## DG 36:0

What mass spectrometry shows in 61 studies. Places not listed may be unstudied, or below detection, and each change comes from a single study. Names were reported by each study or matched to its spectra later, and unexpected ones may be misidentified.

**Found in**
blood plasma (Homo sapiens)	11 studies
blood plasma (Mus musculus)	5 studies
liver (Mus musculus)	5 studies
blood serum (Homo sapiens)	4 studies
feces (Homo sapiens)	4 studies
retina (Mus musculus)	3 studies
kidney (Mus musculus)	2 studies
sciatic nerve (Mus musculus)	2 studies
lung airways (Mus musculus)	2 studies
feces (microbial community with Homo sapiens)	2 studies
eggs (Aedes albopictus)	1 study
head (Drosophila melanogaster)	1 study
Huh7 cells (Homo sapiens)	1 study
Huh-7 Lok cells (Homo sapiens)	1 study
subcutaneous adipose tissue (Homo sapiens)	1 study
GSC 8-11 cells (Homo sapiens)	1 study
pancreatic cyst fluid (Homo sapiens)	1 study
skeletal muscle (Homo sapiens)	1 study
muscle (Homo sapiens)	1 study
liver (Homo sapiens)	1 study
urine (Homo sapiens)	1 study
prostate (Homo sapiens)	1 study
22Rv1 cells (Homo sapiens)	1 study
BE(2) cells (Homo sapiens)	1 study
CHLA-122 cells (Homo sapiens)	1 study
CHLA-15 cells (Homo sapiens)	1 study
hepatocytes (Homo sapiens)	1 study
HCT116 cells (Homo sapiens)	1 study
HEK293T cells (Homo sapiens)	1 study
thyroid (Homo sapiens)	1 study
frontal cortex (Homo sapiens)	1 study
temporal cortex (Brodmann area 38) (Homo sapiens)	1 study
glioblastoma stem cells (Homo sapiens)	1 study
dorsal root ganglion (Mus musculus)	1 study
macrophages (Mus musculus)	1 study
skeletal muscle (Mus musculus)	1 study
cecum (Mus musculus)	1 study
cecum (Mus musculus with Bacteroides thetaiotaomicron)	1 study
blood serum (Mus musculus)	1 study
heart (Mus musculus)	1 study
cerebral cortex (Mus musculus)	1 study
feces (Mus musculus)	1 study
CD4+ T cells (Mus musculus)	1 study
portal vein plasma (Mus musculus)	1 study
cecal contents (Mus musculus)	1 study
blood plasma (Rattus norvegicus)	1 study
supraspinatus muscle (Rattus norvegicus)	1 study
distal colon (Rattus norvegicus)	1 study
colon (Rattus norvegicus)	1 study
intestinal neoplasm (Rattus norvegicus)	1 study

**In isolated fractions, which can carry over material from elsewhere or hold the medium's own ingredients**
corpus luteum, lipid droplets (Bos taurus)	1 study
frontal cortex, extracellular vesicles (Homo sapiens)	1 study
cultured cells, culture medium (Veillonella parvula)	1 study

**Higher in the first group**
myriocin vs no myriocin, both on trans-unsaturated high-fat diet, in blood plasma of Ldlr-/- mice fed a high-fat diet enriched in trans unsaturated fatty acids: 2.1x (n=10)
trans vs cis unsaturated high-fat diet, in blood plasma of Ldlr-/- mice fed a high-fat diet enriched in trans unsaturated fatty acids vs blood plasma of Ldlr-/- mice fed a high-fat diet enriched in cis unsaturated fatty acids: 1.7x (n=10)
spt deletion vs wild type, in Bacteroides thetaiotaomicron VPI-5482 cultures grown in minimal medium with lactose: 1.7x (n=3)
CMPD1 (25 µM, 14 days) persister cells vs untreated parent cells, in human RKI1 patient-derived glioblastoma stem cells: 2.3x (n=3)
outer layer of 3D spheroid vs 2D monolayer, in human HCT 116 colon carcinoma cells: 1.6x (n=4)
high fat diet vs control diet, in CHCHD10 S55L heterozygous mice, in heart of 75-day-old mice: 1.5x (n=8)
high-fat diet vs control diet after lactation, control diet from mother and during lactation, in liver of adult male C57BL/6JRcc mice: 2.2x (n=3)
high-fat diet for offspring vs control diet, mothers on control diet, in liver of adult male C57BL/6 mice: 2.3x (n=5)
high-fat diet for mother and offspring vs control diet for both, in liver of adult male C57BL/6 mice: 3.4x (n=4)
db/db diabetic vs db/m control, in sciatic nerve of mice: 2.6x (n=10)

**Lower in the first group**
exclusive enteral nutrition diet vs omnivore diet, in stool of healthy adult volunteers: 2x (n=10)
vegan diet vs omnivore diet, in stool of healthy adult volunteers: 1.7x (n=8)
30 days after rotator cuff tear vs before tear, in left supraspinatus muscle of rats: 1.6x (n=5)